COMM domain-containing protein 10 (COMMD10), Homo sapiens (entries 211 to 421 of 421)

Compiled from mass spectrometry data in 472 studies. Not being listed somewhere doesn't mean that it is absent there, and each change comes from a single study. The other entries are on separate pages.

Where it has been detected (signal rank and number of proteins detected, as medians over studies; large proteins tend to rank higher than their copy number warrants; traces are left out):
- colon mucosa	rank 2900 of 4200 (1 study)
- organotypic epidermis	rank 3600 of 6700 (1 study)
- T-REx-293 cells	rank 4200 of 8900 (1 study)
- MEL202 R625G-DEG cells	rank 4000 of 7900 (1 study)
- GP2d cells	rank 3700 of 6700 (1 study)
- Caco-2 cells	rank 3200 of 5200 (1 study)
- KBM-7 cells	rank 3900 of 7500 (1 study)
- breast tumor	rank 3700 of 6700 (1 study)
- colon organoids	rank 3900 of 7500 (1 study)
- BLM cells	rank 4000 of 7700 (1 study)
- HepG2 cells	rank 4100 of 8200 (9 studies, middle half 3500 to 4200)
- naive T cells	rank 3300 of 5400 (1 study)
- mesangial cells	rank 3700 of 6800 (1 study)
- MFM223 and MDA-MB-231 cells	rank 3800 of 6900 (1 study)
- MEG-01 cells	rank 3900 of 7400 (1 study)
- kidney tubulointerstitium	rank 3700 of 6800 (1 study)
- bone marrow mesenchymal stromal cells	rank 3500 of 5800 (1 study)
- jejunal mucosa	rank 3600 of 6400 (1 study)
- iPSC-derived myoblasts	rank 3400 of 5700 (1 study)
- PL-21 cells	rank 3500 of 5700 (1 study)
- pleura	rank 3400 of 5500 (1 study)
- A431 cells	rank 4100 of 8000 (2 studies, 4000 to 4100)
- OPM-2 cells	rank 4100 of 8100 (1 study)
- HEK293T cells	rank 4000 of 7700 (12 studies, middle half 3600 to 4400)
- A549 cells (Homo sapiens with Influenza B virus)	rank 3300 of 5300 (1 study)
- JeKo-1 cells	rank 3400 of 5500 (1 study)
- interventricular septum	rank 3400 of 5400 (1 study)
- A549-hACE2 cells (Homo sapiens with Severe acute respiratory syndrome coronavirus 2)	rank 3800 of 6700 (1 study)
- AML cells	rank 3500 of 5800 (4 studies, 2500 to 3900)
- HEK293 cells	rank 4100 of 7700 (13 studies, middle half 3600 to 4600)
- GAMG cells	rank 3900 of 7000 (2 studies, 3800 to 4000)
- coronary artery endothelial cells	rank 3200 of 4800 (1 study)
- GSC456 glioblastoma stem cells	rank 3900 of 7000 (1 study)
- jejunal enterocytes	rank 3600 of 6200 (1 study)
- SIG-M5 cells	rank 3500 of 5800 (1 study)
- A549-hACE2 cells	rank 3800 of 6700 (1 study)
- Ramos cells	rank 3800 of 6700 (2 studies, 3300 to 4300)
- ME-1 cells	rank 3500 of 5800 (1 study)
- HFFF-TERT fibroblasts	rank 3900 of 6900 (2 studies, 3700 to 4100)
- LS180 cells	rank 4900 of 11000 (1 study)
- LM2 cells	rank 4000 of 7400 (1 study)
- MIA PaCa-2 cells	rank 4000 of 7400 (2 studies, 3000 to 5000)
- iPSC-derived neural cells	rank 4300 of 8300 (1 study)
- MRC-5 cells (Homo sapiens with Simian adenovirus Y25 with Severe acute respiratory syndrome coronavirus 2)	rank 3600 of 5900 (1 study)
- A549-ACE2 cells (Homo sapiens with Severe acute respiratory syndrome coronavirus 2)	rank 3600 of 6000 (2 studies, 2900 to 4300)
- brain	rank 3300 of 5100 (3 studies, 2100 to 3800)
- SaOS-2 cells	rank 3900 of 7000 (1 study)
- cervical squamous cell carcinoma cells	rank 3700 of 6300 (1 study)
- CD4+CCR6+ T cells	rank 3300 of 5000 (1 study)
- low-grade serous ovarian carcinoma cell lines	rank 3500 of 5500 (1 study)
- SKM-1 cells	rank 3600 of 6000 (1 study)
- white matter	rank 3900 of 6900 (1 study)
- colorectal adenoma	rank 3700 of 6300 (2 studies, 2500 to 5000)
- neural stem cells	rank 4300 of 8400 (2 studies, 3700 to 5000)
- jejunal enteroids	rank 3900 of 6700 (1 study)
- iPSC-derived midbrain dopaminergic neurons	rank 3900 of 6800 (2 studies, 3800 to 4000)
- HFFF-TERT fibroblasts (Homo sapiens with Vaccinia virus)	rank 4000 of 6900 (2 studies, 3800 to 4200)
- peripheral blood AML blasts	rank 3600 of 5500 (1 study)
- T47D cells	rank 3700 of 5900 (3 studies, 1500 to 4600)
- LGG275 astrocytoma cells	rank 3500 of 5300 (1 study)
- TEX cells	rank 4000 of 6800 (1 study)
- MRC-5 cells	rank 3700 of 5900 (1 study)
- Kasumi-1 cells	rank 3700 of 5900 (1 study)
- CD34+ hematopoietic stem/progenitor cells	rank 4000 of 7000 (1 study)
- iPSC-derived cardiomyocytes	rank 3900 of 6500 (3 studies, 3400 to 5500)
- A549-ACE2 cells	rank 3700 of 6000 (2 studies, 3200 to 4300)
- EOL-1 cells	rank 3700 of 5900 (1 study)
- Mono-Mac-6 cells	rank 3800 of 6000 (1 study)
- U1 cells (Homo sapiens with Human immunodeficiency virus 1)	rank 3900 of 6400 (1 study)
- cancer cell lines	rank 4200 of 7300 (1 study)
- MDA-MB-231 cells	rank 4000 of 6600 (11 studies, middle half 3200 to 4400)
- SK-MEL-2 cells	rank 4000 of 6600 (1 study)
- NCI-H292 cells	rank 3800 of 6000 (1 study)
- SUM159PT cells	rank 4100 of 7200 (1 study)
- DU145 cells	rank 3800 of 6000 (1 study)
- LP-1 cells	rank 4400 of 8100 (1 study)
- SK-MEL-147 cells	rank 4400 of 8000 (1 study)
- AsPC-1 cells	rank 4000 of 6700 (1 study)
- induced pluripotent stem cells	rank 4400 of 7800 (6 studies, 4000 to 5100)
- BJ-5ta cells	rank 4000 of 6400 (1 study)
- PEO1 cells	rank 3900 of 6300 (1 study)
- OCI-AML2 cells	rank 3900 of 6100 (1 study)
- RKO cells	rank 4200 of 7100 (4 studies, 3600 to 4600)
- OCI-AML5 cells	rank 3800 of 5900 (1 study)
- 22Rv1 cells	rank 3800 of 5800 (2 studies, 3100 to 4400)
- Calu-3 cells (Homo sapiens with Severe acute respiratory syndrome coronavirus 2)	rank 4300 of 7500 (2 studies, 3700 to 4900)
- H441 cells	rank 4400 of 7700 (2 studies, 4000 to 4800)
- BT-20 cells	rank 3900 of 6000 (2 studies, 2200 to 5600)
- pancreas	rank 4000 of 6300 (2 studies, 3800 to 4200)
- iPSC-derived astrocytes (Homo sapiens with JC polyomavirus)	rank 4400 of 7600 (1 study)
- WM239A cells	rank 4300 of 7200 (1 study)
- MM6 cells	rank 3900 of 5900 (1 study)
- HAP1 cells	rank 4200 of 6800 (4 studies, 3700 to 5100)
- left atrium	rank 3700 of 5300 (1 study)
- prefrontal cortex	rank 4700 of 8500 (1 study)
- hTERT RPE-1 cells	rank 4500 of 7800 (2 studies, 4300 to 4600)
- KG-1 cells	rank 3900 of 6000 (1 study)
- bronchial epithelial cells	rank 3700 of 5500 (1 study)
- KM12SM cells	rank 4100 of 6700 (1 study)
- JHOC-5 cells	rank 4200 of 6900 (2 studies, 3200 to 5200)
- KCNR cells	rank 4700 of 8700 (1 study)
- fibroblasts	rank 4300 of 7000 (4 studies, 3200 to 5100)
- Flp-In T-REx 293 cells	rank 4700 of 8300 (1 study)
- cultured cancer cells	rank 4700 of 8300 (1 study)
- embryonic stem cells	rank 4900 of 9000 (3 studies, 2800 to 5900)
- Huh7 cells	rank 4500 of 7700 (6 studies, 3900 to 5800)
- HUVEC-CS cells	rank 4000 of 5900 (1 study)
- SW620 cells	rank 4200 of 6800 (1 study)
- K562 cells	rank 4300 of 7000 (11 studies, middle half 3400 to 4700)
- OECM-1 cells	rank 4200 of 6700 (1 study)
- colon	rank 4000 of 5800 (2 studies, 3200 to 4700)
- HCT116 cells	rank 4500 of 7600 (10 studies, middle half 3900 to 5000)
- NCI-H2030 cells	rank 4600 of 7900 (1 study)
- OCI-Ly1 cells	rank 4600 of 7900 (1 study)
- NCI-H1975 cells	rank 4700 of 7900 (1 study)
- SD-1 cells	rank 4000 of 5700 (1 study)
- medulloblastoma	rank 4800 of 8200 (1 study)
- RC-K8 cells	rank 4700 of 7800 (1 study)
- lung tumor	rank 4400 of 6800 (2 studies, 4000 to 4800)
- HEL92.1.7 cells	rank 4000 of 5800 (1 study)
- PSN1 cells	rank 5000 of 8900 (1 study)
- medulloblastoma tumor	rank 4800 of 8300 (1 study)
- Mast97 cells	rank 5000 of 8700 (1 study)
- TT cells	rank 4800 of 8100 (1 study)
- KM12C cells	rank 4400 of 6800 (1 study)
- U251 cells	rank 4400 of 6600 (2 studies, 3700 to 5000)
- iPSC-derived neuronal cells	rank 4700 of 7600 (1 study)
- SET-2 cells	rank 4100 of 5900 (1 study)
- skin tumor	rank 4400 of 6500 (1 study)
- MAST109 cells	rank 5100 of 8700 (1 study)
- fibroblasts (Homo sapiens with Human betaherpesvirus 5)	rank 4500 of 6900 (1 study)
- HPAC cells	rank 4300 of 6100 (1 study)
- gastric cancer cell lines	rank 4700 of 7500 (1 study)
- EBC-1 cells	rank 4600 of 7100 (1 study)
- induced neurons	rank 5100 of 8700 (2 studies, 3500 to 6800)
- H460 cells	rank 4400 of 6500 (1 study)
- HT-1080 cells	rank 5000 of 8200 (3 studies, 3100 to 6000)
- A549 cells (Homo sapiens with Simian adenovirus Y25 with Severe acute respiratory syndrome coronavirus 2)	rank 4400 of 6400 (1 study)
- MCF7 and T47D cells	rank 4800 of 7400 (1 study)
- BT-549 cells	rank 4800 of 7500 (1 study)
- JJN-3 cells	rank 5100 of 8400 (1 study)
- pancreatic neuroendocrine neoplasm	rank 4700 of 7000 (1 study)
- NCI-H1568 cells	rank 4800 of 7200 (1 study)
- NALM-6 cells	rank 5200 of 8100 (1 study)
- iPSC-derived neurons	rank 5000 of 7500 (2 studies, 4200 to 5700)
- HEK293 Flp-In cells	rank 5300 of 8400 (1 study)
- embryoid bodies	rank 5000 of 7200 (1 study)
- fibroblasts (Homo sapiens with Murine respirovirus)	rank 5000 of 7300 (1 study)
- head and neck squamous cell carcinoma tumor	rank 5600 of 9200 (1 study)
- HMy2.C1R cells	rank 5200 of 7700 (1 study)
- mesenchymal stem cells	rank 5200 of 7500 (1 study)
- Flp-In 293 cells	rank 5300 of 7700 (1 study)
- NCI-H929 cells	rank 5600 of 8500 (1 study)
- MDA-MB-468 cells	rank 6400 of 11000 (1 study)
- trophectoderm-like cells	rank 5800 of 8600 (1 study)
- Merkel cell carcinoma xenograft tumor (Homo sapiens with Mus musculus)	rank 6700 of 11000 (1 study)

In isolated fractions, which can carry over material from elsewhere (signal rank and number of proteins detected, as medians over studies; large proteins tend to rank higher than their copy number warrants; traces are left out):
- A549 cells, late endosomes (Homo sapiens with Influenza A virus)	rank 1200 of 7200 (1 study)
- A549 cells, early endosomes (Homo sapiens with Influenza A virus)	rank 1200 of 7400 (1 study)
- fibroblasts, organelles (Homo sapiens with Murine respirovirus)	rank 1900 of 6700 (1 study)

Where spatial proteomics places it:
- cytosol	SGBS adipocytes
- mitochondrion (UniProt gives cytoplasm and nucleus)	iNeurons
- plasma membrane (UniProt gives cytoplasm and nucleus)	A549 cells

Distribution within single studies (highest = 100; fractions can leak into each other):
- foreskin fibroblasts 100, embryoid bodies 66, embryonic stem cells 53
- foreskin fibroblasts 100, embryoid bodies 67, embryonic stem cells 52
- TALL-104 cells 100, DND-41 cells 82, NALM-16 cells 74, COG-LL-394h cells 74, down to NALM-6 cells 22
- SNU-387 cells 100, PH5CH hepatocytes 81, SNU-182 cells 63, HLE cells 62, down to Hep3B cells 30
- MCF7 cells 100, LPS141 cells 77, A431 cells 74, BLM cells 72, down to K562 cells 31
- PANC-1 cells 100, MIA PaCa-2 cells 93, AsPC-1 cells 56, HPAC cells 41, down to SW1990 cells 17
- PH5CH-LTm cells 100, PH5CM-LTb1 cells 93, SNU-387 cells 90, PH5CH cells 73, down to Hep3B cells 27

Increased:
- human HEK293T cells; MG132 vs DMSO in cysteine-free medium: 2.6-fold (n=4)
- NP-40-insoluble fraction of human IMR90 lung fibroblasts; replicative senescent vs proliferative: 1.7-fold (n=4)
- proliferative early-passage human IMR90 lung fibroblasts; Inflachromene (5 days) vs untreated: 1.5-fold (n=3)
- H9 human embryonic stem cells differentiating into induced neurons by NGN2 induction; day 8 vs day 0 of neuronal differentiation: 1.3-fold (n=2)
- H9 human embryonic stem cells differentiating into induced neurons by NGN2 induction; day 10 vs day 0 of neuronal differentiation: 1.5-fold (n=2)
- human iPSC-derived cells carrying doxycycline-inducible NGN2, cultured feeder-free; day 7 of neuronal induction vs undifferentiated iPSCs: 1.8-fold (n=3)
- human iPSC-derived cells carrying doxycycline-inducible NGN2, cultured feeder-free; day 14 of neuronal induction vs undifferentiated iPSCs: 1.8-fold (n=3)
- human induced pluripotent stem cells differentiated into keratinocytes in culture; day 17 of differentiation vs day 0: 1.8-fold (n=5)
- immortalized human KM155C25 skeletal muscle satellite cells; differentiation day 3 (72 h) vs proliferating myoblasts (day -1): 1.6-fold (n=3)
- immortalized human KM155C25 skeletal muscle satellite cells; differentiation day 4 (96 h) vs proliferating myoblasts (day -1): 2-fold (n=3)
- WHO grade I meningioma tumour tissue from patients; formalin-fixed paraffin-embedded vs fresh frozen preservation: 2-fold (n=8)
- primary human myotubes differentiated in culture from skeletal muscle myoblasts in serum-free medium; day 10 vs day 1 of differentiation, with IGF1: 1.6-fold (n=4)
- human ReNcell neural stem cells differentiated into neurons; day 18 vs day 0 of neuronal induction, 2D culture: 1.3-fold (n=2)
- human RPE1 cells arrested in G1 with palbociclib; palbociclib 6 days vs 2 days: 1.4-fold (n=3)
- skin tape strips from adults with moderate-to-severe atopic dermatitis, abrocitinib arm; abrocitinib 4 weeks vs before treatment, lesional skin: 1.5-fold (n=11)
- human pluripotent stem cells differentiating into cerebral organoids; 8 days vs 0 min of differentiation: 1.4-fold (n=4)

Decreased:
- human 22Rv1 prostate cancer cells vs human RWPE-1 benign prostate epithelial cells; 22Rv1 prostate cancer cells vs benign RWPE-1 cells, both in MEM: 1.7-fold (n=3)
- H9 human embryonic stem cells differentiating into induced neurons by NGN2 induction; day 1 vs day 0 of neuronal differentiation: 1.4-fold (n=2)
- human induced pluripotent stem cells 201B7 vs human dermal fibroblasts HDF1388 in culture; iPSC 201B7 vs parental dermal fibroblasts: 4.5-fold (n=3)
- human OE33 oesophageal adenocarcinoma cells; radioresistant OE33R vs parental radiosensitive OE33P: 2-fold (n=4)
- human PaTu-8902 pancreatic cancer cells; 5 uM brequinar (24 h) vs DMSO: 1.3-fold (n=3)
- human PaTu-8902 pancreatic cancer cells; 500 nM brequinar (7 days) vs DMSO: 1.6-fold (n=3)
- human PaTu-8902 pancreatic cancer cells; 5 uM brequinar (7 days) vs DMSO: 1.5-fold (n=3)
- human WaGa Merkel cell carcinoma cells; TA shRNA knockdown vs wild type (10 days): 1.7-fold (n=3)

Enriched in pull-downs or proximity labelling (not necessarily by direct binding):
- streptavidin pull-downs of biotinylated proteins from human HEK293 DPP9 knockout Flp-In T-REx cells; HA-miniTurboID-DPP9 pull-down vs DPP9 knockout cells without bait: quantified only in mTB-DPP9 bait (n=3)
- streptavidin pull-downs of biotinylated proteins from human HEK293 DPP9 knockout Flp-In T-REx cells; HA-miniTurboID-DPP9 S730A pull-down vs cells without bait, both with thapsigargin: quantified only in mTB-DPP9 S730A bait (n=2)
- anti-streptavidin peptide pull-downs from human HEK293T cell lysate; wild-type SNX17 C-terminal peptide pull-down vs L470G mutant peptide pull-down: quantified only in SNX17 wild-type (n=3)
- streptavidin pull-downs of APEX2-biotinylated proteins from human HEK293T cells; late endosome/lysosome APEX2 (LAMTOR1) vs cytosolic APEX2 (NES): 7.3-fold (n=3)
- anti-FLAG pull-downs from human MDA-MB-231 cells; Flag-UBL3 pull-down vs Flag empty vector: quantified only in Flag-UBL3 (n=3)
- anti-FLAG pull-downs from human MDA-MB-231 cells; Flag-UBL3 pull-down vs Flag-UBL3 C113/114A mutant pull-down: quantified only in Flag-UBL3 (n=3)
- APEX2 proximity-labelling streptavidin pull-downs from human U2OS Flp-In T-REx cells expressing mitochondria-anchored FRB-FIS1; APEX2-ULK1-K46I vs APEX2 alone, both tethered to mitochondria: 3.1-fold (n=3)
- streptavidin pull-downs of biotinylated proteins from human U87-MG cells expressing doxycycline-induced MX2 constructs with TurboID; MX2-TurboID fusion vs TurboID released from MX2 (T2A control), no interferon: 2.1-fold (n=4)

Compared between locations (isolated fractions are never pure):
- Homo sapiens; primary adipocytes vs stromal vascular fraction: 1.6-fold higher (n=7)
- Homo sapiens CD4+ T cells; nucleus vs cytosol, resting cells: 3.4-fold lower (n=3)
- Homo sapiens CD4+ T cells; membrane/organelle fraction vs cytosol, resting cells: 2.8-fold lower (n=3)
- Homo sapiens; foreskin fibroblasts vs H9 embryonic stem cells: 1.9-fold higher (n=3)
- Homo sapiens; foreskin fibroblasts vs HS980 embryonic stem cells: 1.9-fold higher (n=3)
- Homo sapiens; HepG2 cells vs PH5CH hepatocytes: 2-fold lower (n=3)
- Homo sapiens; KURAMOCHI vs OVSAHO cells: 2-fold lower (n=6)
- Homo sapiens; hSYN1::dTomato+ neurons vs SOX2::EGFP+ progenitors at day 40: 1.6-fold lower (n=3)
- Homo sapiens; fibroblast-like synoviocytes vs mesenchymal stromal cells: 1.5-fold higher (n=5)

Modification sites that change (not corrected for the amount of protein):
- S155 phosphorylation (Q9Y6G5): human BT-474 cells; 10% serum (10 min) vs untreated: 2-fold higher (n=4)